# RALY – RALY heterogeneous nuclear ribonucleoprotein in Macaca fascicularis

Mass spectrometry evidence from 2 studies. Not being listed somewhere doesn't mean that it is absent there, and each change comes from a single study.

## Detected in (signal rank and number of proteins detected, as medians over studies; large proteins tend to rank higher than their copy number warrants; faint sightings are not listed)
liver: rank 1100 of 4300 (1 study)
spinal cord: rank 1900 of 5200 (1 study)
cerebral cortex: rank 2000 of 5300 (1 study)